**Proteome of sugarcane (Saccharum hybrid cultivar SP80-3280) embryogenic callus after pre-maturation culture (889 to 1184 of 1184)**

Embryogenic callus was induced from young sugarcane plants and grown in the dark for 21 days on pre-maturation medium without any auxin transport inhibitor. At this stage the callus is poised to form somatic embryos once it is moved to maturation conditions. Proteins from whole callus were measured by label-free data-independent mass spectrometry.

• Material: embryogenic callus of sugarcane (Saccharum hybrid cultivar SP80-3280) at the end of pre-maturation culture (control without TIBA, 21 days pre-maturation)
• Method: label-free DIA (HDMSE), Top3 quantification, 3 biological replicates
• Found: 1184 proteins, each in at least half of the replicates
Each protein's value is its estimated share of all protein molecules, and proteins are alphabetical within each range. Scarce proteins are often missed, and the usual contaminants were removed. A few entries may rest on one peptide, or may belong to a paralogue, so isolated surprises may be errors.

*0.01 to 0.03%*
• Sspon.01G0000280-1A (tubulin beta-2 chain)
• Sspon.01G0000620-2B (actin-related protein 4)
• Sspon.01G0000970-1A (COP9 signalosome complex subunit 1)
• Sspon.01G0001950-2B (Chitin elicitor-binding protein)
• Sspon.01G0002360-2B (glutamate--tRNA ligase, cytoplasmic)
• Sspon.01G0003170-1A (phosphoserine aminotransferase 1, chloroplastic-like)
• Sspon.01G0003310-1A (1,2-dihydroxy-3-keto-5-methylthiopentene dioxygenase homolog 2)
• Sspon.01G0003870-2B (Serine/threonine-protein phosphatase)
• Sspon.01G0005630-1A (mitochondrial outer membrane protein porin 5)
• Sspon.01G0006050-1A (UDP-glucose 6-dehydrogenase 4)
• Sspon.01G0006700-1A (Protein TOPLESS)
• Sspon.01G0007650-2B (beta-hexosaminidase 2-like)
• Sspon.01G0007760-1A (glutamine synthetase root isozyme 5)
• Sspon.01G0008160-1A (acetate/butyrate--CoA ligase AAE7, peroxisomal-like)
• Sspon.01G0008650-1A (Mitochondrial import receptor subunit TOM40-1)
• Sspon.01G0008860-1A (ricin B-like lectin R40C1)
• Sspon.01G0009450-1A (UDP-glucuronic acid decarboxylase 2)
• Sspon.01G0011010-1A (Apoptotic chromatin condensation inducer in the nucleus)
• Sspon.01G0012260-2B (EF hand family protein)
• Sspon.01G0012500-2B (SPFH/Band 7/PHB domain-containing membrane-associated protein family)
• Sspon.01G0012880-3C (Allene oxide cyclase, chloroplastic)
• Sspon.01G0013330-2P (glutathione S-transferase U17)
• Sspon.01G0015220-3D (inositol-tetrakisphosphate 1-kinase 1)
• Sspon.01G0017210-1A (alanine aminotransferase 2)
• Sspon.01G0017560-3C (uncharacterized oxidoreductase At4g09670-like)
• Sspon.01G0018100-1A (BTB/POZ and MATH domain-containing protein 2)
• Sspon.01G0019710-1A (Basic transcription factor 3)
• Sspon.01G0020070-1A (Protein TIC110 chloroplastic)
• Sspon.01G0020890-2B (membrane steroid-binding protein 1)
• Sspon.01G0020960-1A (DEAD-box ATP-dependent RNA helicase 12)
• Sspon.01G0022000-1A (Peroxidase 56)
• Sspon.01G0023340-1T (protein Z)
• Sspon.01G0024940-3D (UDP-sulfoquinovose synthase, chloroplastic)
• Sspon.01G0025930-3C (beta-glucosidase 7)
• Sspon.01G0029830-1A (DnaJ protein)
• Sspon.01G0030730-1A (dihydrolipoyllysine-residue acetyltransferase component 1 of pyruvate dehydrogenase complex, mitochondrial)
• Sspon.01G0031120-1A (Mitochondrial Rho GTPase)
• Sspon.01G0036320-2D (allene oxide synthase 2)
• Sspon.01G0036990-1B (translocase of chloroplast 34, chloroplastic)
• Sspon.01G0040550-1P (probable indole-3-acetic acid-amido synthetase GH3.8)
• Sspon.01G0041200-3D (G2484-1 protein)
• Sspon.01G0042430-1B (methylenetetrahydrofolate reductase 1)
• Sspon.01G0042980-1P (uncharacterized oxidoreductase At4g09670-like)
• Sspon.01G0043400-2D (actin-related protein 7)
• Sspon.01G0044460-3D (cytochrome b5)
• Sspon.01G0045230-1B (tubulin beta-3 chain)
• Sspon.01G0045680-1B (histone-binding protein MSI1 homolog)
• Sspon.01G0046680-1P (Alba DNA/RNA-binding protein)
• Sspon.01G0047560-1B (electron transfer flavoprotein subunit alpha, mitochondrial)
• Sspon.01G0047800-1B (calreticulin-like)
• Sspon.01G0047810-1B (probable acylpyruvase FAHD2, mitochondrial isoform X1)
• Sspon.01G0048650-1B (Glutamate dehydrogenase)
• Sspon.01G0048960-2C (pyruvate kinase isozyme A, chloroplastic)
• Sspon.01G0051840-1P (oxysterol-binding protein-related protein 3A-like)
• Sspon.01G0051970-1P (heat shock cognate 70 kDa protein 2)
• Sspon.01G0052010-1P (heat shock cognate 70 kDa protein-like)
• Sspon.01G0052330-1C (pyruvate decarboxylase 2)
• Sspon.01G0060870-1D (Peroxidase 2)
• Sspon.02G0000500-2P (26S proteasome regulatory subunit 4 homolog)
• Sspon.02G0001270-1A (stress-related protein)
• Sspon.02G0002500-1A (DExH-box ATP-dependent RNA helicase DExH12)
• Sspon.02G0002670-2C (xylulose kinase)
• Sspon.02G0005260-1A (elongation factor 1-alpha)
• Sspon.02G0006430-3D (isocitrate lyase)
• Sspon.02G0007140-1A (ras-related protein RABH1b)
• Sspon.02G0007500-1A (probable inactive purple acid phosphatase 1)
• Sspon.02G0012610-1A (glucose-6-phosphate isomerase 1, chloroplastic)
• Sspon.02G0013470-1A (probable N-succinyldiaminopimelate aminotransferase DapC)
• Sspon.02G0013850-1A (cysteine proteinase 2)
• Sspon.02G0015060-1A (alpha,alpha-trehalose-phosphate synthase)
• Sspon.02G0015350-3C (alpha-amylase type A isozyme)
• Sspon.02G0015440-1P (probable acyl-activating enzyme 17, peroxisomal)
• Sspon.02G0016740-1A (phosphoenolpyruvate carboxylase 2)
• Sspon.02G0018040-1A (probable aldo-keto reductase 3)
• Sspon.02G0018980-2P (ribonucleoprotein, chloroplastic)
• Sspon.02G0019390-2B (phosphomannomutase/phosphoglucomutase isoform X1)
• Sspon.02G0021530-1A (calreticulin isoform X1)
• Sspon.02G0022290-3C (histone-lysine N-methyltransferase, H3 lysine-9 specific SUVH1-like)
• Sspon.02G0023570-1A (Leucine-rich repeat extensin-like protein 6)
• Sspon.02G0024200-1A (CSC1-like protein ERD4)
• Sspon.02G0027190-2C (Ubiquitin carboxyl-terminal hydrolase 13)
• Sspon.02G0027750-1A (heat shock protein 90-6, mitochondrial)
• Sspon.02G0028960-3C (translocon-associated protein beta (TRAPB) family protein)
• Sspon.02G0029860-4D (serine hydroxymethyltransferase 4-like)
• Sspon.02G0030560-1A (pyrophosphate-energized membrane proton pump 3-like)
• Sspon.02G0032070-1A (cationic peroxidase SPC4-like)
• Sspon.02G0032270-1A (Malate dehydrogenase, glyoxysomal)
• Sspon.02G0032530-2B (Plasma membrane ATPase)
• Sspon.02G0032880-2D (PWWP domain containing protein)
• Sspon.02G0034270-2P (40S ribosomal protein S3a)
• Sspon.02G0034390-1B (eukaryotic peptide chain release factor subunit 1-3-like)
• Sspon.02G0034720-2C (importin-5 isoform X2)
• Sspon.02G0038250-1B (probable endo-1,3(4)-beta-glucanase ARB_01444)
• Sspon.02G0038250-2C (probable endo-1,3(4)-beta-glucanase ARB_01444)
• Sspon.02G0041800-1B (xylanase inhibitor protein 1-like)
• Sspon.02G0042210-1B (Ubiquitin carboxyl-terminal hydrolase 13)
• Sspon.02G0044200-1B (retrotransposon protein, putative, Ty1-copia subclass)
• Sspon.02G0046580-1C (xylose isomerase)
• Sspon.02G0052310-1C (phospholipase A-2-activating protein)
• Sspon.02G0052850-1C (patatin-like protein 1)
• Sspon.03G0000020-2B (Glucan endo-1,3-beta-glucosidase GII)
• Sspon.03G0000450-2C (Dynamin-related protein 3A)
• Sspon.03G0003520-1P (cinnamoyl-CoA reductase 1)
• Sspon.03G0003720-2B (tRNA-aminoacylation cofactor ARC1)
• Sspon.03G0004220-1A (cysteine proteinase inhibitor)
• Sspon.03G0004290-2P (phosphoglycerate kinase, chloroplastic)
• Sspon.03G0005580-1A (eukaryotic translation initiation factor 3 subunit M-like)
• Sspon.03G0006720-3P (hexokinase-5)
• Sspon.03G0008460-1A (threonine synthase, chloroplastic-like)
• Sspon.03G0010210-1A (malate dehydrogenase, mitochondrial)
• Sspon.03G0010240-1A (GTP-binding nuclear protein Ran-2)
• Sspon.03G0011990-3C (pentatricopeptide repeat-containing protein At3g49240, mitochondrial-like)
• Sspon.03G0012910-2B (carbamoyl-phosphate synthase large chain, chloroplastic)
• Sspon.03G0013200-2B (IAA-amino acid hydrolase ILR1-like 1)
• Sspon.03G0013340-2B (DEAD-box ATP-dependent RNA helicase 40-like isoform X1)
• Sspon.03G0014760-1A (GTP-binding protein SAR1A)
• Sspon.03G0015030-1A (peroxidase 1-like)
• Sspon.03G0015040-1A (S-adenosylmethionine synthase 1)
• Sspon.03G0015310-1A (lipoamide acyltransferase component of branched-chain alpha-keto acid dehydrogenase complex, mitochondrial)
• Sspon.03G0017020-1A (putative splicing factor 3A subunit 1)
• Sspon.03G0017040-2B (UBP1-associated protein 2A)
• Sspon.03G0018740-1A (acetyl-CoA acetyltransferase, cytosolic 1-like isoform X1)
• Sspon.03G0020230-1A (Octicosapeptide/Phox/Bem1p family protein)
• Sspon.03G0022700-2B (cytokinin dehydrogenase 1-like)
• Sspon.03G0023090-1A (DEAD-box ATP-dependent RNA helicase 20)
• Sspon.03G0025980-1B (cationic peroxidase SPC4-like)
• Sspon.03G0026780-2C (amino-acid permease BAT1 homolog)
• Sspon.03G0026850-3D (Serine/arginine repetitive matrix protein 2 isoform 4)
• Sspon.03G0026970-1B (S-formylglutathione hydrolase)
• Sspon.03G0030930-1B (Pentatricopeptide (PPR) repeat protein-like)
• Sspon.03G0031200-1B (trehalose-6-phosphate synthase15)
• Sspon.03G0032860-1B (10-deacetylbaccatin III-10-O-acetyl transferase)
• Sspon.03G0042170-2D (1-aminocyclopropane-1-carboxylate oxidase 1)
• Sspon.04G0000940-2C (Trimeric LpxA-like enzyme)
• Sspon.04G0002180-1A (20 kDa chaperonin, chloroplastic-like)
• Sspon.04G0004530-1P (aspartyl protease family protein At5g10770-like)
• Sspon.04G0004650-2B (enhancer of mRNA-decapping protein 4)
• Sspon.04G0006800-2B (tripeptidyl-peptidase 2)
• Sspon.04G0007050-2B (Ubiquitin carboxyl-terminal hydrolase 3)
• Sspon.04G0007470-1A (membrane steroid-binding protein 1)
• Sspon.04G0009090-1A (isocitrate dehydrogenase)
• Sspon.04G0009830-1P (aldose 1-epimerase)
• Sspon.04G0010070-4D (gibberellin receptor GID1L2)
• Sspon.04G0011260-1A (acetyl-coenzyme A synthetase, chloroplastic/glyoxysomal)
• Sspon.04G0011690-1A (Isoleucine--tRNA ligase cytoplasmic)
• Sspon.04G0011810-2C (Ubiquitin-like modifier-activating enzyme 5)
• Sspon.04G0015280-1A (Coatomer subunit beta'-3)
• Sspon.04G0016510-1T (SUN domain-containing protein 2-like)
• Sspon.04G0016680-3C (Pyrophosphate-energized vacuolar membrane proton pump 1)
• Sspon.04G0016910-3C (nucleoid-associated protein At2g24020, chloroplastic-like)
• Sspon.04G0017870-2B (SNF1-related protein kinase regulatory subunit gamma-like PV42a)
• Sspon.04G0017920-2C (T-complex protein 1 subunit eta)
• Sspon.04G0018480-2C (splicing factor 3B subunit 1)
• Sspon.04G0020180-1A (Spermine synthase)
• Sspon.04G0020320-1A (UTP--glucose-1-phosphate uridylyltransferase-like)
• Sspon.04G0021090-2D (RuBisCO large subunit-binding protein subunit beta, chloroplastic)
• Sspon.04G0021730-2C (caffeic acid 3-O-methyltransferase)
• Sspon.04G0022360-1P (soluble inorganic pyrophosphatase 6, chloroplastic)
• Sspon.04G0023080-2D (histidinol-phosphate aminotransferase, chloroplastic-like)
• Sspon.04G0023890-1B (Peroxisome biogenesis protein 19-1)
• Sspon.04G0029440-1B (3-isopropylmalate dehydratase large subunit)
• Sspon.04G0031260-1C (alpha-amylase type B isozyme-like)
• Sspon.05G0003070-1A (probable cinnamyl alcohol dehydrogenase 1)
• Sspon.05G0004030-1A (alternative oxidase 1)
• Sspon.05G0006050-2B (Glutamate dehydrogenase 2, mitochondrial)
• Sspon.05G0008810-1A (isocitrate dehydrogenase)
• Sspon.05G0009290-3D (glycerophosphodiester phosphodiesterase GDPDL3)
• Sspon.05G0011220-1A (protein disulfide isomerase-like 5-2)
• Sspon.05G0015490-1A (Aconitate hydratase 3 mitochondrial)
• Sspon.05G0016310-1A (xylanase inhibitor protein 1)
• Sspon.05G0017080-2D (2-alkenal reductase (NADP(+)-dependent))
• Sspon.05G0018290-2P (calcium-dependent protein kinase 28)
• Sspon.05G0019710-1P (long chain acyl-CoA synthetase 6, peroxisomal-like)
• Sspon.05G0019740-1A (cyanidin 3-O-rutinoside 5-O-glucosyltransferase-like)
• Sspon.05G0020530-2B (Long chain acyl-CoA synthetase 8)
• Sspon.05G0022720-2D (sm-like protein LSM7)
• Sspon.05G0023980-1B (lysine-specific histone demethylase 1 homolog 3)
• Sspon.05G0030020-1B (stem-specific protein TSJT1-like)
• Sspon.05G0032520-1C (ATP-dependent 6-phosphofructokinase 2)
• Sspon.05G0039820-1D (ribose-5-phosphate isomerase)
• Sspon.06G0000200-2D (puromycin-sensitive aminopeptidase)
• Sspon.06G0000240-1A (eukaryotic translation initiation factor 6-2)
• Sspon.06G0000420-2B (Protein EXORDIUM-like 2)
• Sspon.06G0000430-1A (putative nitronate monooxygenase)
• Sspon.06G0000530-2B (heat shock protein 90-5, chloroplastic-like)
• Sspon.06G0002220-1A (myosin heavy chain-related)
• Sspon.06G0002420-1A (ras-related protein RABA5c-like)
• Sspon.06G0002790-2B (Transmembrane emp24 domain-containing protein p24beta2)
• Sspon.06G0002990-1A (glycine--tRNA ligase, mitochondrial 1-like)
• Sspon.06G0004300-1A (monodehydroascorbate reductase 4, cytosolic)
• Sspon.06G0005380-2C (Carbohydrate-binding-like fold)
• Sspon.06G0006040-3C (dihydrolipoyllysine-residue acetyltransferase component 4 of pyruvate dehydrogenase complex, chloroplastic)
• Sspon.06G0008240-1A (ADP-ribosylation factor 3)
• Sspon.06G0009270-2D (gamma-aminobutyrate transaminase 1, mitochondrial)
• Sspon.06G0011180-1A (Aldolase superfamily protein)
• Sspon.06G0011470-1A (Monodehydroascorbate reductase 5 mitochondrial)
• Sspon.06G0012780-1A (RNA-binding (RRM/RBD/RNP motifs) family protein)
• Sspon.06G0015190-1A (dr1-associated corepressor)
• Sspon.06G0019680-2D (aminoacylase-1)
• Sspon.06G0023150-1B (RNA-binding KH domain-containing protein)
• Sspon.06G0032650-2D (40S ribosomal protein S5)
• Sspon.07G0000280-1A (DNA damage-binding protein 1a)
• Sspon.07G0000500-1A (Plasminogen activator inhibitor 1 RNA-binding protein)
• Sspon.07G0002110-1A (ras-related protein RABA1f)
• Sspon.07G0002130-2B (Guanylate-binding family protein)
• Sspon.07G0002130-3C (Guanylate-binding family protein)
• Sspon.07G0005310-1A (histone-lysine N-methyltransferase, H3 lysine-9 specific SUVH1-like)
• Sspon.07G0005770-1A (DNA replication licensing factor MCM3 homolog 2)
• Sspon.07G0005850-1P (alanine--glyoxylate aminotransferase 2 homolog 3, mitochondrial-like)
• Sspon.07G0006170-1P (Putative PWWP domain family protein)
• Sspon.07G0006570-1A (uracil phosphoribosyltransferase)
• Sspon.07G0006650-3C (universal stress protein PHOS32)
• Sspon.07G0008410-2B (chitinase 2-like)
• Sspon.07G0008690-1A (mannosylglycoprotein endo-beta-mannosidase)
• Sspon.07G0010360-2B (ruBisCO large subunit-binding protein subunit alpha, chloroplastic)
• Sspon.07G0012160-1A (acyl-coenzyme A oxidase 4, peroxisomal-like)
• Sspon.07G0012950-4D (histidine--tRNA ligase, cytoplasmic)
• Sspon.07G0013110-1A (glutathione S-transferase 4-like)
• Sspon.07G0013790-2B (aspartic proteinase-like)
• Sspon.07G0014010-1A (peroxidase 2)
• Sspon.07G0016700-4D (ferritin-1, chloroplastic)
• Sspon.07G0016910-2B (peroxidase 4-like)
• Sspon.07G0017060-3D (2-isopropylmalate synthase 1 chloroplastic)
• Sspon.07G0017510-1A (bifunctional aspartokinase/homoserine dehydrogenase 1-like)
• Sspon.07G0019700-1A (dihydrolipoyllysine-residue acetyltransferase component 5 of pyruvate dehydrogenase complex, chloroplastic)
• Sspon.07G0029210-1B (Beta-galactosidase 9)
• Sspon.07G0033930-1C (E3 ubiquitin-protein ligase UPL1)
• Sspon.07G0037800-1D (alanine--tRNA ligase)
• Sspon.08G0000910-1A (endochitinase A-like)
• Sspon.08G0001270-1A (endoplasmin homolog)
• Sspon.08G0007100-2P (V-type proton ATPase subunit B 2)
• Sspon.08G0007220-1A (T-complex protein 1 subunit epsilon-like)
• Sspon.08G0009820-1A (binding)
• Sspon.08G0011450-1P (polyadenylate-binding protein 2)
• Sspon.08G0011590-2B (acyl-peptide hydrolase-like)
• Sspon.08G0011600-1A (alpha/beta-Hydrolases superfamily protein)
• Sspon.08G0011950-2D (STOREKEEPER protein)
• Sspon.08G0013010-2B (homogentisate 1,2-dioxygenase)
• Sspon.08G0013830-3D (pre-mRNA-processing-splicing factor 8A)
• Sspon.08G0014240-1A (peroxisomal acyl-coenzyme A oxidase 1-like)
• Sspon.08G0016070-2B (BUD13 homolog)
• Sspon.08G0016210-1A (5-enolpyruvylshikimate-3-phosphate synthase)
• Sspon.08G0022550-1B (probable cinnamyl alcohol dehydrogenase 1)
• Sspon.08G0023580-2D (Coatomer subunit beta'-3)
• Sspon.08G0028780-1D (3-hydroxyisobutyryl-CoA hydrolase-like protein 3, mitochondrial isoform X2)

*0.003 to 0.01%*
• Sspon.01G0000110-1P (palmitoyl-protein thioesterase 1)
• Sspon.01G0013360-2P (probable glutathione S-transferase GSTU6)
• Sspon.01G0013780-1A (chitinase 8-like)
• Sspon.01G0017980-1A (Chitinase 2)
• Sspon.01G0019380-1A (NADPH-dependent aldehyde reductase-like protein, chloroplastic)
• Sspon.01G0020210-1A (alpha-galactosidase isoform X1)
• Sspon.01G0020780-4D (cinnamoyl-CoA reductase 2-like)
• Sspon.01G0028230-2B (ATP-sulfurylase 3, chloroplastic)
• Sspon.01G0029940-1P (Indole-3-acetaldehyde oxidase)
• Sspon.01G0040880-2C (probable glutathione S-transferase GSTU6)
• Sspon.01G0049390-1B (peroxidase 35)
• Sspon.01G0051980-1C (putative mediator of RNA polymerase II transcription subunit 37c)
• Sspon.02G0008840-2C (probable inactive purple acid phosphatase 29)
• Sspon.02G0010510-2B (beta-glucosidase 31-like)
• Sspon.02G0018830-1A (monodehydroascorbate reductase)
• Sspon.02G0025640-1P (probable aldo-keto reductase 3)
• Sspon.03G0005810-1A (chorismate mutase1)
• Sspon.03G0009670-2C (aspartic proteinase oryzasin-1-like)
• Sspon.03G0013850-1P (protein usf)
• Sspon.03G0015960-3C (aspartic proteinase-like)
• Sspon.03G0021100-2C (Serine carboxypeptidase-like 27)
• Sspon.03G0023790-1A (heme-binding protein 2)
• Sspon.03G0026550-1B (glutathione S-transferase GST 21 isoform X1)
• Sspon.03G0026810-1B (RNA-binding (RRM/RBD/RNP motifs) family protein)
• Sspon.03G0037760-1C (Aldolase-type TIM barrel family protein)
• Sspon.03G0037780-1C (cationic peroxidase SPC4-like)
• Sspon.03G0040280-1C (pathogenesis-related protein)
• Sspon.04G0002120-1A (subtilisin-like protease SBT1.4)
• Sspon.04G0009480-1A (ras-related protein Rab-2-B-like)
• Sspon.04G0010770-4D (40S ribosomal protein S14)
• Sspon.04G0013460-1P (cinnamoyl CoA reductase-like 2a)
• Sspon.04G0036070-1D (Salutaridine reductase)
• Sspon.05G0002880-2C (ABC transporter C family member 2-like)
• Sspon.05G0007390-2B (isocitrate dehydrogenase)
• Sspon.05G0014650-2P (bifunctional L-3-cyanoalanine synthase/cysteine synthase 2, mitochondrial)
• Sspon.05G0019730-3D (cyanidin 3-O-rutinoside 5-O-glucosyltransferase)
• Sspon.05G0027600-1B (serine/arginine-rich splicing factor RS31)
• Sspon.05G0031550-1P (endonuclease 2-like)
• Sspon.05G0036460-1C (peroxidase 4-like isoform X3)
• Sspon.06G0002960-1A (probable aldo-keto reductase 2)
• Sspon.06G0010370-1A (adenylate kinase 4)
• Sspon.06G0017490-3D (Splicing factor U2af large subunit A)
• Sspon.07G0000790-2C (Pseudouridine synthase family protein)
• Sspon.07G0009570-2B (UDP-glucuronic acid decarboxylase 4)
• Sspon.07G0012320-1A (phospholipase A1-II 7)
• Sspon.07G0013160-2B (sulfite oxidase-like)
• Sspon.08G0002020-1A (glutathione transferase GST 23-like)
• Sspon.08G0016100-1A (hypersensitive-induced response protein 4)
• Sspon.08G0016560-1A (probable aldo-keto reductase 2)

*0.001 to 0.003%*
• Sspon.04G0028680-1P (4-hydroxyphenylpyruvate dioxygenase)
• Sspon.05G0019370-3D (laccase-25-like)